**Slc17a5 – Sialin in Rattus norvegicus**

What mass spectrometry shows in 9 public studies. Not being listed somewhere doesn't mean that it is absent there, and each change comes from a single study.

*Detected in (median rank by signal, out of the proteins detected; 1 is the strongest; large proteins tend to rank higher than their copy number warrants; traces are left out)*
bone marrow mesenchymal stromal cells: no. 2400 of 7300 (1 study)
cultured neuronal cells: no. 2700 of 6300 (1 study)
kidney tubules: no. 2800 of 5900 (1 study)
kidney: no. 3600 of 7600 (2 studies, 2800 to 4400)
neurointermediate lobe of pituitary: no. 4700 of 7800 (1 study)
frontal cortex: no. 4500 of 6700 (1 study)

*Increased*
7-day myotubes vs undifferentiated myoblasts, in membrane-enriched fraction of rat L6 myoblast cell line differentiated into myotubes: 1.4x (n=3)

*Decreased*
angiotumoroid (tumor cells plus microvascular fragments) vs microvascular fragment spheroid, in angiotumoroids of primary rat breast tumor cells co-cultured with adipose-derived microvascular fragments in low-attachment culture vs spheroids of rat adipose-derived microvascular fragments grown in low-attachment culture: 1.5x (n=4)

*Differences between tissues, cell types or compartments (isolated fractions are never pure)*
tubules vs glomeruli, after ex vivo perifusion, in Rattus norvegicus: 10x higher (n=3)